## TOG domain-containing protein (5567583), Aedes aegypti

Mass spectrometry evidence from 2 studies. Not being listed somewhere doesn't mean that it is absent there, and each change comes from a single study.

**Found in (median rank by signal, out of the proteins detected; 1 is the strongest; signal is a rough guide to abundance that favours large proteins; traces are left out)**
- testis (Aedes aegypti with Wolbachia pipientis) [#760 of 2400 (1 study)]
- Aag-2 cells (Aedes aegypti with Chikungunya virus) [#620 of 1300 (1 study)]
- Aag-2 cells [#700 of 1400 (1 study)]

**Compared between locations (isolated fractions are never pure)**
- Aedes aegypti; early embryo vs testis: 2.8x lower (n=3)